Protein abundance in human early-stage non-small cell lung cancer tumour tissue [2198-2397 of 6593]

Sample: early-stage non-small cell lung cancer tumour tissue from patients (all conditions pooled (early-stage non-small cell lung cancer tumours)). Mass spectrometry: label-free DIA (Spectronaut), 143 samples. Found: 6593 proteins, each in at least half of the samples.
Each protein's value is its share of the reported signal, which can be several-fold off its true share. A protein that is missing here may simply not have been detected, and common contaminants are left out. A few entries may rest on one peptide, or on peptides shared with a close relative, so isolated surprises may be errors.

ATP6V1H (V-type proton ATPase subunit H) [Q9UI12]: 35 ppm; PLIN2 (Perilipin-2) [Q99541]: 35 ppm; ATP6V1B1 (V-type proton ATPase subunit B, kidney isoform) [P15313]: 35 ppm; ACOX1 (Peroxisomal acyl-coenzyme A oxidase 1) [Q15067]: 35 ppm; SEPTIN8 (Septin-8) [Q92599]: 35 ppm; AGL (Glycogen debranching enzyme) [P35573]: 35 ppm; KPNA1 (Importin subunit alpha-5) [P52294]: 35 ppm; CCDC22 (Coiled-coil domain-containing protein 22) [O60826]: 34 ppm; ARGLU1 (Arginine and glutamate-rich protein 1) [Q9NWB6]: 34 ppm; TRIM21 (E3 ubiquitin-protein ligase TRIM21) [P19474]: 34 ppm; SLC25A20 (Mitochondrial carnitine/acylcarnitine carrier protein) [O43772]: 34 ppm; EMC2 (ER membrane protein complex subunit 2) [Q15006]: 34 ppm; GGT5 (Glutathione hydrolase 5 proenzyme) [P36269]: 34 ppm; TSFM (Elongation factor Ts, mitochondrial) [P43897]: 34 ppm; MYBBP1A (Myb-binding protein 1A) [Q9BQG0]: 34 ppm.
TUSC3 (Dolichyl-diphosphooligosaccharide--protein glycosyltransferase subunit TUSC3) [Q13454]: 34 ppm, seen in 142 of 143; NOP2 (28S rRNA (cytosine(4447)-C(5))-methyltransferase) [P46087]: 34 ppm; CCDC127 (Coiled-coil domain-containing protein 127) [Q96BQ5]: 34 ppm; DFFA (DNA fragmentation factor subunit alpha) [O00273]: 34 ppm; UQCRB (Cytochrome b-c1 complex subunit 7) [P14927]: 34 ppm; FAF2 (FAS-associated factor 2) [Q96CS3]: 34 ppm, seen in 142 of 143; TMED1 (Transmembrane emp24 domain-containing protein 1) [Q13445]: 34 ppm; STUB1 (E3 ubiquitin-protein ligase CHIP) [Q9UNE7]: 34 ppm; ANP32B (Acidic leucine-rich nuclear phosphoprotein 32 family member B) [Q92688]: 34 ppm; DAP3 (Small ribosomal subunit protein mS29) [P51398]: 34 ppm; DERA (Deoxyribose-phosphate aldolase) [Q9Y315]: 34 ppm; FN3K (Fructosamine-3-kinase) [Q9H479]: 34 ppm; UNC93B1 (Protein unc-93 homolog B1) [Q9H1C4]: 34 ppm; ACAD8 (Isobutyryl-CoA dehydrogenase, mitochondrial) [Q9UKU7]: 34 ppm; NPTN (Neuroplastin) [Q9Y639]: 34 ppm.
UBXN1 (UBX domain-containing protein 1) [Q04323]: 34 ppm; SLC30A7 (Zinc transporter 7) [Q8NEW0]: 34 ppm; ELMO1 (Engulfment and cell motility protein 1) [Q92556]: 34 ppm; RAC2 (Ras-related C3 botulinum toxin substrate 2) [P15153]: 34 ppm; SF3A2 (Splicing factor 3A subunit 2) [Q15428]: 34 ppm; CHD4 (Chromodomain-helicase-DNA-binding protein 4) [Q14839]: 34 ppm; OVCA2 (Esterase OVCA2) [Q8WZ82]: 34 ppm; SEC63 (Translocation protein SEC63 homolog) [Q9UGP8]: 34 ppm; MACF1 (Microtubule-actin cross-linking factor 1, isoforms 1/2/3/4/5) [Q9UPN3]: 34 ppm; TRIP10 (Cdc42-interacting protein 4) [Q15642]: 34 ppm; EVPL (Envoplakin) [Q92817]: 34 ppm, seen in 142 of 143; TONSL (Tonsoku-like protein) [Q96HA7]: 34 ppm; WBP2 (WW domain-binding protein 2) [Q969T9]: 34 ppm; SIGLEC11 (Sialic acid-binding Ig-like lectin 11) [Q96RL6]: 34 ppm; EIF3M (Eukaryotic translation initiation factor 3 subunit M) [Q7L2H7]: 34 ppm.
COL1A2 (Collagen alpha-2(I) chain) [P08123]: 33 ppm; TNFAIP2 (Tumor necrosis factor alpha-induced protein 2) [Q03169]: 33 ppm; CFAP20 (Cilia- and flagella-associated protein 20) [Q9Y6A4]: 33 ppm; ARHGAP17 (Rho GTPase-activating protein 17) [Q68EM7]: 33 ppm; WBP11 (WW domain-binding protein 11) [Q9Y2W2]: 33 ppm; TMEM106B (Transmembrane protein 106B) [Q9NUM4]: 33 ppm; NDUFA8 (NADH dehydrogenase [ubiquinone] 1 alpha subcomplex subunit 8) [P51970]: 33 ppm; PPM1A (Protein phosphatase 1A) [P35813]: 33 ppm; KLC4 (Kinesin light chain 4) [Q9NSK0]: 33 ppm; RAP1GDS1 (Rap1 GTPase-GDP dissociation stimulator 1) [P52306]: 33 ppm; HLA-C (HLA class I histocompatibility antigen, C alpha chain) [P10321]: 33 ppm; RAB11B (Ras-related protein Rab-11B) [Q15907]: 33 ppm; IGHV5-51 (Immunoglobulin heavy variable 5-51) [A0A0C4DH38]: 33 ppm; GMFG (Glia maturation factor gamma) [O60234]: 33 ppm; NDUFAF3 (NADH dehydrogenase [ubiquinone] 1 alpha subcomplex assembly factor 3) [Q9BU61]: 33 ppm.
ELOC (Elongin-C) [Q15369]: 33 ppm, seen in 142 of 143; ZMPSTE24 (CAAX prenyl protease 1 homolog) [O75844]: 33 ppm; SAFB2 (Scaffold attachment factor B2) [Q14151]: 33 ppm; MARCKS (Myristoylated alanine-rich C-kinase substrate) [P29966]: 33 ppm; SERPINB8 (Serpin B8) [P50452]: 33 ppm; PPP4C (Serine/threonine-protein phosphatase 4 catalytic subunit) [P60510]: 33 ppm; TTC1 (Tetratricopeptide repeat protein 1) [Q99614]: 33 ppm; SFI1 (Protein SFI1 homolog) [A8K8P3]: 33 ppm, seen in 142 of 143; ARHGAP4 (Rho GTPase-activating protein 4) [P98171]: 33 ppm; SUMO1 (Small ubiquitin-related modifier 1) [P63165]: 33 ppm; CNIH4 (Protein cornichon homolog 4) [Q9P003]: 33 ppm; PSMB10 (Proteasome subunit beta type-10) [P40306]: 33 ppm; CAB39 (Calcium-binding protein 39) [Q9Y376]: 33 ppm; RAB32 (Ras-related protein Rab-32) [Q13637]: 33 ppm; ACSS2 (Acetyl-coenzyme A synthetase, cytoplasmic) [Q9NR19]: 33 ppm.
HARS2 (Histidine--tRNA ligase, mitochondrial) [P49590]: 33 ppm; IGHV3OR15-7 (immunoglobulin heavy variable 3/OR15-7 (pseudogene)) [ENSG00000259490.2]: 33 ppm, seen in 141 of 143; PKP3 (Plakophilin-3) [Q9Y446]: 33 ppm; NCF4 (Neutrophil cytosol factor 4) [Q15080]: 33 ppm; RPL19 (Large ribosomal subunit protein eL19) [P84098]: 33 ppm; RPLP2 (Large ribosomal subunit protein P2) [P05387]: 33 ppm; GM2A (Ganglioside GM2 activator) [P17900]: 33 ppm; MRPL22 (Large ribosomal subunit protein uL22m) [Q9NWU5]: 33 ppm; SCAMP3 (Secretory carrier-associated membrane protein 3) [O14828]: 33 ppm; EPB41L2 (Band 4.1-like protein 2) [O43491]: 33 ppm; COL16A1 (Collagen alpha-1(XVI) chain) [Q07092]: 33 ppm; DLG1 (Disks large homolog 1) [Q12959]: 33 ppm; CYP27A1 (Sterol 26-hydroxylase, mitochondrial) [Q02318]: 33 ppm; KRAS (GTPase KRas) [P01116]: 33 ppm; CHD7 (Chromodomain-helicase-DNA-binding protein 7) [Q9P2D1]: 33 ppm.
PRPS1 (Ribose-phosphate pyrophosphokinase 1) [P60891]: 33 ppm; MAN2A2 (Alpha-mannosidase 2x) [P49641]: 33 ppm; ARL2 (ADP-ribosylation factor-like protein 2) [P36404]: 33 ppm, seen in 142 of 143; CD37 (Leukocyte antigen CD37) [P11049]: 33 ppm, seen in 133 of 143; CDK1 (Cyclin-dependent kinase 1) [P06493]: 33 ppm; PMM1 (Phosphomannomutase 1) [Q92871]: 33 ppm; RHOA (Transforming protein RhoA) [P61586]: 32 ppm; MORF4L2 (Mortality factor 4-like protein 2) [Q15014]: 32 ppm; CSNK2A2 (Casein kinase II subunit alpha') [P19784]: 32 ppm; FHOD3 (FH1/FH2 domain-containing protein 3) [Q2V2M9]: 32 ppm; DIAPH1 (Protein diaphanous homolog 1) [O60610]: 32 ppm; PRPS2 (Ribose-phosphate pyrophosphokinase 2) [P11908]: 32 ppm; ACOT1/ACOT2 (Acyl-coenzyme A thioesterase 1) [Q86TX2]: 32 ppm; AP3S1 (AP-3 complex subunit sigma-1) [Q92572]: 32 ppm; ABCD3 (ATP-binding cassette sub-family D member 3) [P28288]: 32 ppm.
VTA1 (Vacuolar protein sorting-associated protein VTA1 homolog) [Q9NP79]: 32 ppm; CAVIN2 (Caveolae-associated protein 2) [O95810]: 32 ppm, seen in 142 of 143; STAT2 (Signal transducer and activator of transcription 2) [P52630]: 32 ppm; TXNRD2 (Thioredoxin reductase 2, mitochondrial) [Q9NNW7]: 32 ppm; PRG3 (Proteoglycan 3) [Q9Y2Y8]: 32 ppm; IGFBP7 (Insulin-like growth factor-binding protein 7) [Q16270]: 32 ppm; MRC2 (C-type mannose receptor 2) [Q9UBG0]: 32 ppm; PHF6 (PHD finger protein 6) [Q8IWS0]: 32 ppm; FUBP3 (Far upstream element-binding protein 3) [Q96I24]: 32 ppm; SUCLG1 (Succinate--CoA ligase [ADP/GDP-forming] subunit alpha, mitochondrial) [P53597]: 32 ppm; ITPR1 (Inositol 1,4,5-trisphosphate-gated calcium channel ITPR1) [Q14643]: 32 ppm; ADO (2-aminoethanethiol dioxygenase) [Q96SZ5]: 32 ppm; UBE2A (Ubiquitin-conjugating enzyme E2 A) [P49459]: 32 ppm; ROCK2 (Rho-associated protein kinase 2) [O75116]: 32 ppm; PAPSS2 (Bifunctional 3'-phosphoadenosine 5'-phosphosulfate synthase 2) [O95340]: 32 ppm.
MRPL1 (Large ribosomal subunit protein uL1m) [Q9BYD6]: 32 ppm; SPRYD7 (SPRY domain-containing protein 7) [Q5W111]: 32 ppm; APOL2 (Apolipoprotein L2) [Q9BQE5]: 32 ppm, seen in 142 of 143; C1QA (Complement C1q subcomponent subunit A) [P02745]: 32 ppm; ZMYM4 (Zinc finger MYM-type protein 4) [Q5VZL5]: 32 ppm; ORMDL1/ORMDL2 (ORM1-like protein 1) [Q9P0S3]: 32 ppm; CYP1B1 (Cytochrome P450 1B1) [Q16678]: 32 ppm; CTSE (Cathepsin E) [P14091]: 32 ppm; SPRYD4 (SPRY domain-containing protein 4) [Q8WW59]: 32 ppm; PSMB5 (Proteasome subunit beta type-5) [P28074]: 32 ppm; MYG1 (MYG1 exonuclease) [Q9HB07]: 32 ppm; GUK1 (Guanylate kinase) [Q16774]: 32 ppm; COL15A1 (Collagen alpha-1(XV) chain) [P39059]: 32 ppm; EEF1E1 (Eukaryotic translation elongation factor 1 epsilon-1) [O43324]: 32 ppm; CBFB (Core-binding factor subunit beta) [Q13951]: 32 ppm.
ITGA1 (Integrin alpha-1) [P56199]: 32 ppm; LAMA3 (Laminin subunit alpha-3) [Q16787]: 32 ppm; NAXE (NAD(P)H-hydrate epimerase) [Q8NCW5]: 32 ppm; LTBP1 (Latent-transforming growth factor beta-binding protein 1) [Q14766]: 32 ppm; GGH (Gamma-glutamyl hydrolase) [Q92820]: 32 ppm; LNPEP (Leucyl-cystinyl aminopeptidase) [Q9UIQ6]: 32 ppm; PPM1K (Protein phosphatase Mn(2+)-dependent 1K) [Q8N3J5]: 32 ppm, seen in 140 of 143; MRPL24 (Large ribosomal subunit protein uL24m) [Q96A35]: 32 ppm; SH3PXD2B (SH3 and PX domain-containing protein 2B) [A1X283]: 32 ppm; GOSR2 (Golgi SNAP receptor complex member 2) [O14653]: 32 ppm, seen in 142 of 143; SNCAIP (Synphilin-1) [Q9Y6H5]: 32 ppm; IGHV3-35 (Probable non-functional immunoglobulin heavy variable 3-35) [A0A0C4DH35]: 32 ppm; GALNT2 (Polypeptide N-acetylgalactosaminyltransferase 2) [Q10471]: 32 ppm; ACTR1B (Beta-centractin) [P42025]: 32 ppm; GNA11 (Guanine nucleotide-binding protein subunit alpha-11) [P29992]: 32 ppm.
CFHR1 (Complement factor H-related protein 1) [Q03591]: 32 ppm; SMARCB1 (SWI/SNF-related matrix-associated actin-dependent regulator of chromatin subfamily B member 1) [Q12824]: 31 ppm; ECSIT (Evolutionarily conserved signaling intermediate in Toll pathway, mitochondrial) [Q9BQ95]: 31 ppm, seen in 142 of 143; ERGIC3 (Endoplasmic reticulum-Golgi intermediate compartment protein 3) [Q9Y282]: 31 ppm; DTX3L (E3 ubiquitin-protein ligase DTX3L) [Q8TDB6]: 31 ppm; HLA-DRB1 (HLA class II histocompatibility antigen, DRB1 beta chain) [P01911]: 31 ppm, seen in 136 of 143; PLAA (Phospholipase A-2-activating protein) [Q9Y263]: 31 ppm; MLKL (Mixed lineage kinase domain-like protein) [Q8NB16]: 31 ppm; NT5DC1 (5'-nucleotidase domain-containing protein 1) [Q5TFE4]: 31 ppm; PDLIM4 (PDZ and LIM domain protein 4) [P50479]: 31 ppm; SKIC8 (Superkiller complex protein 8) [Q9GZS3]: 31 ppm; USP39 (Ubiquitin carboxyl-terminal hydrolase 39) [Q53GS9]: 31 ppm; TCIRG1 (V-type proton ATPase 116 kDa subunit a 3) [Q13488]: 31 ppm; IDH3B (Isocitrate dehydrogenase [NAD] subunit beta, mitochondrial) [O43837]: 31 ppm; CHMP5 (Charged multivesicular body protein 5) [Q9NZZ3]: 31 ppm.
NCKAP1L (Nck-associated protein 1-like) [P55160]: 31 ppm; ARRB1 (Beta-arrestin-1) [P49407]: 31 ppm; ATG2A (Autophagy-related protein 2 homolog A) [Q2TAZ0]: 31 ppm; GAK (Cyclin-G-associated kinase) [O14976]: 31 ppm; SUMF2 (Inactive C-alpha-formylglycine-generating enzyme 2) [Q8NBJ7]: 31 ppm; CTHRC1 (Collagen triple helix repeat-containing protein 1) [Q96CG8]: 31 ppm; PSPH (Phosphoserine phosphatase) [P78330]: 31 ppm; LRPAP1 (Alpha-2-macroglobulin receptor-associated protein) [P30533]: 31 ppm; TOP2B (DNA topoisomerase 2-beta) [Q02880]: 31 ppm; ANKRD22 (Ankyrin repeat domain-containing protein 22) [Q5VYY1]: 31 ppm; MTX1 (Metaxin-1) [Q13505]: 31 ppm; CD68 (Macrosialin) [P34810]: 31 ppm; SMARCC1 (SWI/SNF complex subunit SMARCC1) [Q92922]: 31 ppm; WDR5 (WD repeat-containing protein 5) [P61964]: 31 ppm; NCOA5 (Nuclear receptor coactivator 5) [Q9HCD5]: 31 ppm.
MAPK3 (Mitogen-activated protein kinase 3) [P27361]: 31 ppm; SPTA1 (Spectrin alpha chain, erythrocytic 1) [P02549]: 31 ppm; PUS1 (Pseudouridylate synthase 1 homolog) [Q9Y606]: 31 ppm; SPINT1 (Kunitz-type protease inhibitor 1) [O43278]: 31 ppm, seen in 142 of 143; CCDC9 (Coiled-coil domain-containing protein 9) [Q9Y3X0]: 31 ppm; ANK1 (Ankyrin-1) [P16157]: 31 ppm; YIPF4 (Protein YIPF4) [Q9BSR8]: 30 ppm; TOMM70 (Mitochondrial import receptor subunit TOM70) [O94826]: 30 ppm; NUP37 (Nucleoporin Nup37) [Q8NFH4]: 30 ppm, seen in 142 of 143; CPSF4 (Cleavage and polyadenylation specificity factor subunit 4) [O95639]: 30 ppm; FMOD (Fibromodulin) [Q06828]: 30 ppm; TERF2IP (Telomeric repeat-binding factor 2-interacting protein 1) [Q9NYB0]: 30 ppm; RRP1 (Ribosomal RNA processing protein 1 homolog A) [P56182]: 30 ppm; SCAMP2 (Secretory carrier-associated membrane protein 2) [O15127]: 30 ppm; SERPINA6 (Corticosteroid-binding globulin) [P08185]: 30 ppm, seen in 142 of 143.
HPR (Haptoglobin-related protein) [P00739]: 30 ppm, seen in 140 of 143; MCEE (Methylmalonyl-CoA epimerase, mitochondrial) [Q96PE7]: 30 ppm, seen in 142 of 143; NUDCD1 (NudC domain-containing protein 1) [Q96RS6]: 30 ppm; METAP1 (Methionine aminopeptidase 1) [P53582]: 30 ppm; ARL8A (ADP-ribosylation factor-like protein 8A) [Q96BM9]: 30 ppm.